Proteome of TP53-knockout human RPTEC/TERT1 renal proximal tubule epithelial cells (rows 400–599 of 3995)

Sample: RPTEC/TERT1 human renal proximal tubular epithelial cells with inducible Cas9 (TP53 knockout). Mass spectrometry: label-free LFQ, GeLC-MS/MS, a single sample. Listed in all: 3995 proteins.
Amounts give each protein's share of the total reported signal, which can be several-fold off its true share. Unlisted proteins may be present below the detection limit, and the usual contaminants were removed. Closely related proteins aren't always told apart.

400. CAVIN1 Caveolae-associated protein 1 [Q6NZI2]: 360 ppm
401. COPG1 Coatomer subunit gamma-1 [Q9Y678]: 360 ppm
402. FKBP3 Peptidyl-prolyl cis-trans isomerase FKBP3 [Q00688]: 360 ppm
403. GCN1 Stalled ribosome sensor GCN1 [Q92616]: 360 ppm
404. CS Citrate synthase, mitochondrial [O75390]: 350 ppm
405. DSTN Destrin [P60981]: 350 ppm
406. ATIC Bifunctional purine biosynthesis protein ATIC [P31939]: 350 ppm
407. COX4I1 Cytochrome c oxidase subunit 4 isoform 1, mitochondrial [P13073]: 350 ppm
408. PLP2 Proteolipid protein 2 [Q04941]: 350 ppm
409. RANBP1 Ran-specific GTPase-activating protein [P43487]: 350 ppm
410. CSDE1 Cold shock domain-containing protein E1 [O75534]: 350 ppm
411. EIF3B Eukaryotic translation initiation factor 3 subunit B [P55884]: 350 ppm
412. CAPNS1/CAPNS2 Calpain small subunit 1 [P04632]: 350 ppm
413. PRDX5 Peroxiredoxin-5, mitochondrial [P30044]: 350 ppm
414. TNKS1BP1 182 kDa tankyrase-1-binding protein [Q9C0C2]: 350 ppm
415. MCM6 DNA replication licensing factor MCM6 [Q14566]: 340 ppm
416. TBCA Tubulin-specific chaperone A [O75347]: 340 ppm
417. RDX Radixin [P35241]: 340 ppm
418. UGDH UDP-glucose 6-dehydrogenase [O60701]: 340 ppm
419. TNC Tenascin [P24821]: 340 ppm
420. APEX1 DNA repair nuclease/redox regulator APEX1 [P27695]: 340 ppm
421. SF3A1 Splicing factor 3A subunit 1 [Q15459]: 340 ppm
422. CAST Calpastatin [P20810]: 340 ppm
423. LGALS3 Galectin-3 [P17931]: 340 ppm
424. CBR1 Carbonyl reductase [NADPH] 1 [P16152]: 330 ppm
425. EIF4H Eukaryotic translation initiation factor 4H [Q15056]: 330 ppm
426. LRRC59 Leucine-rich repeat-containing protein 59 [Q96AG4]: 330 ppm
427. EFTUD2 116 kDa U5 small nuclear ribonucleoprotein component [Q15029]: 330 ppm
428. RUVBL2 RuvB-like 2 [Q9Y230]: 330 ppm
429. RAB11B/RAB11A/RAB25 Ras-related protein Rab-11B [Q15907]: 330 ppm
430. CAD Multifunctional protein CAD [P27708]: 330 ppm
431. TFRC Transferrin receptor protein 1 [P02786]: 330 ppm
432. YARS1 Tyrosine--tRNA ligase, cytoplasmic [P54577]: 330 ppm
433. SEPTIN9 Septin-9 [Q9UHD8]: 330 ppm
434. MAT2A/MAT1A S-adenosylmethionine synthase isoform type-2 [P31153]: 330 ppm
435. DDB1 DNA damage-binding protein 1 [Q16531]: 320 ppm
436. PRMT1/PRMT8 Protein arginine N-methyltransferase 1 [Q99873]: 320 ppm
437. FABP5/FABP5P3 Fatty acid-binding protein 5 [Q01469]: 320 ppm
438. RAB7A Ras-related protein Rab-7a [P51149]: 320 ppm
439. EFHD2/EFHD1 EF-hand domain-containing protein D2 [Q96C19]: 320 ppm
440. MCM4/MCM8 DNA replication licensing factor MCM4 [P33991]: 310 ppm
441. ADH5 Alcohol dehydrogenase class-3 [P11766]: 310 ppm
442. NARS1 Asparagine--tRNA ligase, cytoplasmic [O43776]: 310 ppm
443. HNRNPUL2 Heterogeneous nuclear ribonucleoprotein U-like protein 2 [Q1KMD3]: 310 ppm
444. RPL32 Large ribosomal subunit protein eL32 [P62910]: 310 ppm
445. RAB1B/RAB1C Ras-related protein Rab-1B [Q9H0U4]: 310 ppm
446. SQOR Sulfide:quinone oxidoreductase, mitochondrial [Q9Y6N5]: 310 ppm
447. SOD2 Superoxide dismutase [Mn], mitochondrial [P04179]: 310 ppm
448. HNRNPDL Heterogeneous nuclear ribonucleoprotein D-like [O14979]: 310 ppm
449. CAV1/CAV3 Caveolin-1 [Q03135]: 310 ppm
450. PSMA5 Proteasome subunit alpha type-5 [P28066]: 310 ppm
451. COPA Coatomer subunit alpha [P53621]: 310 ppm
452. LARS1 Leucine--tRNA ligase, cytoplasmic [Q9P2J5]: 310 ppm
453. BASP1 Brain acid soluble protein 1 [P80723]: 310 ppm
454. NEDD4 E3 ubiquitin-protein ligase NEDD4 [P46934]: 300 ppm
455. NAMPT Nicotinamide phosphoribosyltransferase [P43490]: 300 ppm
456. DNM2 Dynamin-2 [P50570]: 300 ppm
457. RARS1 Arginine--tRNA ligase, cytoplasmic [P54136]: 300 ppm
458. PRDX2 Peroxiredoxin-2 [P32119]: 300 ppm
459. VPS35 Vacuolar protein sorting-associated protein 35 [Q96QK1]: 300 ppm
460. NT5E 5'-nucleotidase [P21589]: 300 ppm
461. STRAP Serine-threonine kinase receptor-associated protein [Q9Y3F4]: 300 ppm
462. B2M Beta-2-microglobulin [P61769]: 300 ppm
463. PSMD13 26S proteasome non-ATPase regulatory subunit 13 [Q9UNM6]: 300 ppm
464. IPO5 Importin-5 [O00410]: 300 ppm
465. CRIP2 Cysteine-rich protein 2 [P52943]: 300 ppm
466. FN1 Fibronectin [P02751]: 300 ppm
467. LAMC2 Laminin subunit gamma-2 [Q13753]: 300 ppm
468. EPB41L2/EPB41L3 Band 4.1-like protein 2 [O43491]: 290 ppm
469. CAPRIN1 Caprin-1 [Q14444]: 290 ppm
470. MARS1 Methionine--tRNA ligase, cytoplasmic [P56192]: 290 ppm
471. OCIAD2 OCIA domain-containing protein 2 [Q56VL3]: 290 ppm
472. ARPC5 Actin-related protein 2/3 complex subunit 5 [O15511]: 290 ppm
473. HADHB Trifunctional enzyme subunit beta, mitochondrial [P55084]: 290 ppm
474. PSMA6 Proteasome subunit alpha type-6 [P60900]: 290 ppm
475. IGF2R Cation-independent mannose-6-phosphate receptor [P11717]: 290 ppm
476. RBBP7 Histone-binding protein RBBP7 [Q16576]: 290 ppm
477. SLC25A3 Solute carrier family 25 member 3 [Q00325]: 290 ppm
478. TMPO Lamina-associated polypeptide 2, isoform alpha [P42166]: 290 ppm
479. PSAP Prosaposin [P07602]: 290 ppm
480. NASP Nuclear autoantigenic sperm protein [P49321]: 290 ppm
481. ACO2 Aconitate hydratase, mitochondrial [Q99798]: 280 ppm
482. FBL rRNA 2'-O-methyltransferase fibrillarin [P22087]: 280 ppm
483. RBM3 RNA-binding protein 3 [P98179]: 280 ppm
484. PSMC2 26S proteasome regulatory subunit 7 [P35998]: 280 ppm
485. PSMA7/PSMA8 Proteasome subunit alpha type-7 [O14818]: 280 ppm
486. FUBP1 Far upstream element-binding protein 1 [Q96AE4]: 280 ppm
487. SSRP1 FACT complex subunit SSRP1 [Q08945]: 280 ppm
488. PAK2/PAK3 Serine/threonine-protein kinase PAK 2 [Q13177]: 280 ppm
489. KHDRBS1/KHDRBS2 KH domain-containing, RNA-binding, signal transduction-associated protein 1 [Q07666]: 280 ppm
490. SRSF7 Serine/arginine-rich splicing factor 7 [Q16629]: 280 ppm
491. STAT1/STAT4 Signal transducer and activator of transcription 1-alpha/beta [P42224]: 280 ppm
492. SOD1 Superoxide dismutase [Cu-Zn] [P00441]: 280 ppm
493. USP5 Ubiquitin carboxyl-terminal hydrolase 5 [P45974]: 280 ppm
494. ERO1A/ERO1B ERO1-like protein alpha [Q96HE7]: 280 ppm
495. CLTA Clathrin light chain A [P09496]: 280 ppm
496. QARS1 Glutamine--tRNA ligase [P47897]: 270 ppm
497. UQCRC1 Cytochrome b-c1 complex subunit 1, mitochondrial [P31930]: 270 ppm
498. LAMC1 Laminin subunit gamma-1 [P11047]: 270 ppm
499. KARS1 Lysine--tRNA ligase [Q15046]: 270 ppm
500. ACTBL2 Beta-actin-like protein 2 [Q562R1]: 270 ppm
501. TUBB2A Tubulin beta-2A chain [Q13885]: 270 ppm
502. CDK1 Cyclin-dependent kinase 1 [P06493]: 270 ppm
503. IDH2 Isocitrate dehydrogenase [NADP], mitochondrial [P48735]: 270 ppm
504. H2AZ2/H2AZ1 Histone H2A.V [Q71UI9]: 270 ppm
505. PSME2 Proteasome activator complex subunit 2 [Q9UL46]: 270 ppm
506. LRRFIP1 Leucine-rich repeat flightless-interacting protein 1 [Q32MZ4]: 270 ppm
507. ARPC3 Actin-related protein 2/3 complex subunit 3 [O15145]: 270 ppm
508. ALDH18A1 Delta-1-pyrroline-5-carboxylate synthase [P54886]: 270 ppm
509. TMED10 Transmembrane emp24 domain-containing protein 10 [P49755]: 270 ppm
510. DUT Deoxyuridine 5'-triphosphate nucleotidohydrolase, mitochondrial [P33316]: 270 ppm
511. ERP29 Endoplasmic reticulum resident protein 29 [P30040]: 270 ppm
512. RPL17 Large ribosomal subunit protein uL22 [P18621]: 270 ppm
513. RPL21 Large ribosomal subunit protein eL21 [P46778]: 270 ppm
514. LPP Lipoma-preferred partner [Q93052]: 270 ppm
515. FDPS Farnesyl pyrophosphate synthase [P14324]: 270 ppm
516. EDF1 Endothelial differentiation-related factor 1 [O60869]: 270 ppm
517. ALDOC Fructose-bisphosphate aldolase C [P09972]: 270 ppm
518. ARF1/ARF3 ADP-ribosylation factor 1 [P84077]: 270 ppm
519. SUPT16H FACT complex subunit SPT16 [Q9Y5B9]: 270 ppm
520. UPF1 Regulator of nonsense transcripts 1 [Q92900]: 260 ppm
521. FUS RNA-binding protein FUS [P35637]: 260 ppm
522. TOP1 DNA topoisomerase 1 [P11387]: 260 ppm
523. PSMA3 Proteasome subunit alpha type-3 [P25788]: 260 ppm
524. DDX1 ATP-dependent RNA helicase DDX1 [Q92499]: 260 ppm
525. RPL35 Large ribosomal subunit protein uL29 [P42766]: 260 ppm
526. RPL28 Large ribosomal subunit protein eL28 [P46779]: 260 ppm
527. ANPEP Aminopeptidase N [P15144]: 260 ppm
528. TOP2A DNA topoisomerase 2-alpha [P11388]: 260 ppm
529. PPP1R12A/PPP1R12B Protein phosphatase 1 regulatory subunit 12A [O14974]: 260 ppm
530. EIF4G2 Eukaryotic translation initiation factor 4 gamma 2 [P78344]: 260 ppm
531. TMOD3 Tropomodulin-3 [Q9NYL9]: 260 ppm
532. CTNND1 Catenin delta-1 [O60716]: 260 ppm
533. HNRNPH3 Heterogeneous nuclear ribonucleoprotein H3 [P31942]: 260 ppm
534. MCM2 DNA replication licensing factor MCM2 [P49736]: 260 ppm
535. PDLIM4 PDZ and LIM domain protein 4 [P50479]: 260 ppm
536. CDC42 Cell division control protein 42 homolog [P60953]: 260 ppm
537. EHD4 EH domain-containing protein 4 [Q9H223]: 260 ppm
538. MAPK1/MAPK4/MAPK6 Mitogen-activated protein kinase 1 [P28482]: 250 ppm
539. ST13/ST13P5/ST13P4 Hsc70-interacting protein [P50502]: 250 ppm
540. RPL19 Large ribosomal subunit protein eL19 [P84098]: 250 ppm
541. CDV3 Protein CDV3 homolog [Q9UKY7]: 250 ppm
542. MACROH2A1 Core histone macro-H2A.1 [O75367]: 250 ppm
543. ATP2A2/ATP2A1 Sarcoplasmic/endoplasmic reticulum calcium ATPase 2 [P16615]: 250 ppm
544. TES Testin [Q9UGI8]: 250 ppm
545. EIF3I Eukaryotic translation initiation factor 3 subunit I [Q13347]: 250 ppm
546. EEF1B2 Elongation factor 1-beta [P24534]: 250 ppm
547. HSP90AB2P Putative heat shock protein HSP 90-beta 2 [Q58FF8]: 250 ppm
548. NUP93 Nuclear pore complex protein Nup93 [Q8N1F7]: 250 ppm
549. EIF3L Eukaryotic translation initiation factor 3 subunit L [Q9Y262]: 250 ppm
550. RPL10/RPL10L Large ribosomal subunit protein uL16 [P27635]: 250 ppm
551. RPL29 Large ribosomal subunit protein eL29 [P47914]: 250 ppm
552. PSMD1 26S proteasome non-ATPase regulatory subunit 1 [Q99460]: 250 ppm
553. IPO7 Importin-7 [O95373]: 250 ppm
554. LAMB1 Laminin subunit beta-1 [P07942]: 250 ppm
555. DCTN1 Dynactin subunit 1 [Q14203]: 250 ppm
556. RPS21 Small ribosomal subunit protein eS21 [P63220]: 250 ppm
557. BTF3 Transcription factor BTF3 [P20290]: 240 ppm
558. RPL13A/RPL13AP3 Large ribosomal subunit protein uL13 [P40429]: 240 ppm
559. NACA/NACA4P Nascent polypeptide-associated complex subunit alpha [Q13765]: 240 ppm
560. PSMD11 26S proteasome non-ATPase regulatory subunit 11 [O00231]: 240 ppm
561. AP2A1 AP-2 complex subunit alpha-1 [O95782]: 240 ppm
562. ACO1/PDE2A Cytoplasmic aconitate hydratase [P21399]: 240 ppm
563. CDC37 Hsp90 co-chaperone Cdc37 [Q16543]: 240 ppm
564. P4HA2 Prolyl 4-hydroxylase subunit alpha-2 [O15460]: 240 ppm
565. SERPINB6 Serpin B6 [P35237]: 240 ppm
566. PSMC1 26S proteasome regulatory subunit 4 [P62191]: 240 ppm
567. SUMO2 Small ubiquitin-related modifier 2 [P61956]: 240 ppm
568. S100A16 Protein S100-A16 [Q96FQ6]: 240 ppm
569. TPM2 Tropomyosin beta chain [P07951]: 240 ppm
570. ACAT1 Acetyl-CoA acetyltransferase, mitochondrial [P24752]: 240 ppm
571. BCAP31 B-cell receptor-associated protein 31 [P51572]: 240 ppm
572. DCTN2 Dynactin subunit 2 [Q13561]: 240 ppm
573. HNRNPA0 Heterogeneous nuclear ribonucleoprotein A0 [Q13151]: 230 ppm
574. ESD S-formylglutathione hydrolase [P10768]: 230 ppm
575. USO1/DENND4C General vesicular transport factor p115 [O60763]: 230 ppm
576. MCM5 DNA replication licensing factor MCM5 [P33992]: 230 ppm
577. MANF Mesencephalic astrocyte-derived neurotrophic factor [P55145]: 230 ppm
578. DEK Protein DEK [P35659]: 230 ppm
579. SEC31A Protein transport protein Sec31A [O94979]: 230 ppm
580. LAP3 Cytosol aminopeptidase [P28838]: 220 ppm
581. PRDX3 Thioredoxin-dependent peroxide reductase, mitochondrial [P30048]: 220 ppm
582. CCAR2 Cell cycle and apoptosis regulator protein 2 [Q8N163]: 220 ppm
583. HNRNPUL1 Heterogeneous nuclear ribonucleoprotein U-like protein 1 [Q9BUJ2]: 220 ppm
584. PRRC2C Protein PRRC2C [Q9Y520]: 220 ppm
585. PSMB1 Proteasome subunit beta type-1 [P20618]: 220 ppm
586. ACTR1A Alpha-centractin [P61163]: 220 ppm
587. MSH6 DNA mismatch repair protein Msh6 [P52701]: 220 ppm
588. EHD1 EH domain-containing protein 1 [Q9H4M9]: 220 ppm
589. IARS1 Isoleucine--tRNA ligase, cytoplasmic [P41252]: 220 ppm
590. DNAJA1 DnaJ homolog subfamily A member 1 [P31689]: 220 ppm
591. SNRNP200 U5 small nuclear ribonucleoprotein 200 kDa helicase [O75643]: 220 ppm
592. ILK Scaffold protein ILK [Q13418]: 220 ppm
593. PRPF8 Pre-mRNA-processing-splicing factor 8 [Q6P2Q9]: 220 ppm
594. VAPA Vesicle-associated membrane protein-associated protein A [Q9P0L0]: 220 ppm
595. AK2 Adenylate kinase 2, mitochondrial [P54819]: 220 ppm
596. UBE2V1 Ubiquitin-conjugating enzyme E2 variant 1 [Q13404]: 220 ppm
597. PSMD3 26S proteasome non-ATPase regulatory subunit 3 [O43242]: 220 ppm
598. SF3B3 Splicing factor 3B subunit 3 [Q15393]: 220 ppm
599. RPS28 Small ribosomal subunit protein eS28 [P62857]: 220 ppm